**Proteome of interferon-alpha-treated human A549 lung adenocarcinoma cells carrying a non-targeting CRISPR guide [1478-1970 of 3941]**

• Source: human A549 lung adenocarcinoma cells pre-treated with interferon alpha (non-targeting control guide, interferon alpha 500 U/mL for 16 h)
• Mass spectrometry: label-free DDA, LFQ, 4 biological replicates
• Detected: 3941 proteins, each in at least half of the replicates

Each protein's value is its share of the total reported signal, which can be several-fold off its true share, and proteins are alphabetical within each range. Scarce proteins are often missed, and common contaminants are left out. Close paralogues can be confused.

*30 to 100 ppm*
• ABCD3
• ABHD10
• ABHD14B
• ACBD3
• ACOT7
• ACOT9
• ACOX1
• ADAM10
• ADI1
• ADK
• ADNP
• ADRM1
• AFG3L2
• AGMAT
• AHCYL1/AHCYL2
• AK1
• AK3
• AK6
• AKR1A1
• AKR7A2
• ALCAM
• ALDH16A1
• ANO10
• AP1G1
• AP1M1
• AP3D1
• APEH
• APOL2
• ARF5
• ARHGAP5
• ARL3
• ATP13A1
• ATP6V1B2
• B3GAT3
• BAZ1B
• BCAS2
• BLMH
• BRK1
• BUD23
• BUD31
• BYSL
• BZW2
• CALCOCO2
• CCDC124
• CCDC6
• CD38
• CDC5L
• CDS2
• CELF1
• CHD4
• CHERP
• CHLSN
• CHMP2A
• CIAO1
• CIAO2B
• CISD2
• CLIP1
• CLN6
• CLPTM1L
• CLTB
• CMAS
• CNOT3
• CNPY3
• COA4
• COASY
• COMT
• COPG1
• COPS8
• COPZ1
• COQ9
• CORO1B
• COX20
• CPD
• CPNE1
• CPOX
• CPSF2
• CPT1A
• CRKL
• CSTF2
• CTSC
• CUL4B
• CWF19L1
• CYFIP1
• CYP24A1
• CZIB
• DAG1
• DAP3
• DDRGK1
• DDX47
• DDX52
• DERA
• DHRS4/DHRS4L2
• DHX30
• DHX36
• DIAPH1
• DIS3
• DNAJA3
• DNAJB12
• DNAJB6
• DNM1L
• DNM2
• DNPEP
• DSG2
• DTD1
• DYNLRB1
• EBNA1BP2
• EGLN1
• EIF1AD
• EIF2B2
• EIF2B4
• EIF4E2
• EMC1
• ENOPH1
• EPN1
• EPS8L2
• ERLIN1
• ESYT1
• ETHE1
• EXOC4
• EXOSC4
• EXOSC8
• FAHD2A/FAHD2B
• FAM118B
• FAM120A
• FBXL18
• FLII
• FOXK1
• FTSJ3
• FXR1
• GALNT2
• GATD3
• GBE1
• GCLC
• GEMIN5
• GEMIN6
• GGT1/GGT3P/GGT2P
• GINS4
• GIPC1
• GLDC
• GNE
• GNL2
• GOLPH3
• GSN
• HADH
• HAGH
• HCFC1
• HDGFL2
• HDHD5
• HEATR1
• HEBP1
• HEXB
• HIBCH
• HLA-C
• HLA-H
• HLTF
• HNRNPLL
• HPCAL1
• HS1BP3
• HSD17B11
• HSD17B4
• HSDL2
• HSPA14
• HSPA4L
• HYOU1
• IFI35
• ILKAP
• ILVBL
• IRGQ
• ISG20
• ITGA6
• ITGB5
• ITPR3
• JAGN1
• KGD4
• KPNA3
• LACTB
• LAMA5
• LAMB1
• LAMP1
• LAMP2
• LAMTOR1
• LARS1
• LETM1
• LMO7
• LYAR
• MAIP1
• MAPK1
• MAPKAPK2
• MARCKSL1
• MCCC2
• MCMBP
• ME2
• MGLL
• MLPH
• MMS19
• MOGS
• MPHOSPH10
• MPZL1
• MRPL14
• MRPL16
• MRPL23
• MRPL24
• MRPL3
• MRPL30
• MRPL39
• MRPL4
• MRPL47
• MRPS12
• MRPS18A
• MRPS25
• MRPS26
• MRPS31
• MRPS34
• MRPS35
• MRPS7
• MSH2
• MSI2
• MT-CO3
• MTDH
• MTX1
• MYBBP1A
• MYG1
• MYO5A
• NAE1
• NAT10
• NCAPD2
• NCAPG
• NCAPH
• NCOA5
• NDRG3
• NDUFAF2
• NDUFB11
• NDUFC2/NDUFC2-KCTD14
• NDUFS5
• NELFA
• NFKB2
• NFS1
• NFU1
• NGDN
• NHP2
• NIP7
• NKRF
• NME4
• NOB1
• NOC3L
• NOL11
• NOL6
• NOSIP
• NR0B1
• NR3C1
• NRBP1
• NRCAM
• NRDC
• NT5C3A
• NT5DC1
• NUCB2
• NUDCD2
• NUDT1
• NUP133
• NUP155
• NUP43
• NUP62
• OAS1
• OCIAD2
• OGDH
• OGFOD1
• OGFR
• OGT
• OXA1L
• PACSIN2
• PAK2
• PAK4
• PAPSS2
• PCLAF
• PCYOX1
• PDCD10
• PDCL3
• PDXDC1
• PEA15
• PELP1
• PEPD
• PFDN5
• PFDN6
• PFKFB3
• PFKM
• PGM3
• PGP
• PHF5A
• PHF6
• PHGDH
• PHKA1
• PIN4
• PIP4K2C
• PITPNA
• PLAA
• PLOD2
• PLRG1
• PMM2
• PMPCA
• POLDIP2
• POLR1C
• POLR1G
• POLR2B
• POLR2C
• POLR2H
• POLR2I
• POLR3A
• POP1
• PPA2
• PPME1
• PPP1R2/PPP1R2B
• PPP2R2A
• PPP4R2
• PPP6R3
• PQBP1
• PREP
• PRKAB1
• PRKRA
• PROCR
• PRPF4
• PRPF40A
• PRPSAP1
• PRRC2C
• PSMB10
• PSMB8
• PTBP3
• PTP4A1/PTP4A2
• PTPA
• PTPN11
• PTRH2
• PVR
• PWP1
• PYCR1
• PYM1
• QNG1
• RAB11FIP1
• RAB21
• RAB3GAP1
• RANBP3
• RBM10
• RBM12B
• RBM17
• RBM28
• RBM42
• RCCD1
• RDH11
• RELA
• RER1
• RFC3
• RFC5
• RNPS1
• RPA3
• RPE
• RPS6KB1
• RRAS
• RRP1
• RRP12
• RRS1
• S100A13
• SAMM50
• SAP18
• SART1
• SART3
• SCAMP2
• SCD
• SCFD1
• SCP2
• SCRIB
• SCRN1
• SDC1
• SDF4
• SEC13
• SEC23B
• SEC24C
• SEC61A1
• SEC62
• SEPHS1
• SERF2
• SETD7
• SF3B4
• SGTA
• SH2D4A
• SLC16A1
• SLC25A12
• SLC25A13
• SLC2A1
• SLC35A4
• SLC4A1AP
• SLK
• SMARCC1
• SMC1A
• SMC3
• SMNDC1
• SMU1
• SMYD5
• SNRPB/SNRPN
• SNW1
• SNX1
• SNX2
• SRI
• SRPK1
• SRPRB
• SRRM1
• SRSF11
• SRSF4
• SSR1
• STAU1
• STIM1
• STK24
• STOM
• STRN
• STRN3
• STUB1
• STX12
• STX5
• SUCLG2
• SULT1A4/SULT1A3
• SULT2B1
• SUMF2
• SUPT5H
• SUPT6H
• SVIL
• SYPL1
• TACC2
• TAP1
• TAX1BP3
• TBCD
• TBCE
• TBL2
• TCERG1
• TFAM
• THOP1
• TIAL1
• TIMM13
• TIMM17A
• TIMM44
• TK1
• TMED9
• TMEM109
• TMEM214
• TMEM256
• TNKS1BP1
• TNPO3
• TOMM7
• TOR1AIP1
• TP53I3
• TRIP12
• TRIP13
• TRIP6
• TRMT10C
• TUBA1A/TUBA3D/TUBA3C/…
• TUBG1/TUBG2
• TXNDC12
• TXNDC9
• UBA5
• UBE2K
• UBE2T
• UBE2V1
• UBLCP1
• UBQLN2
• UBXN4
• UCHL3
• UCHL5
• UFD1
• UMPS
• UNC13D
• UPF1
• UQCRH/UQCRHL
• UQCRQ
• UROD
• USO1
• USP9X
• UTP14A
• UTP18
• UTP3
• VAMP3
• VPS4A
• VRK1
• WDR12
• WDR18
• WDR36
• WDR5
• WDR75
• WDR77
• WNK1
• YARS2
• YIPF5
• YTHDF2
• YY1
• ZC3H14
• ZMPSTE24
• ZNF638
• ZNRD2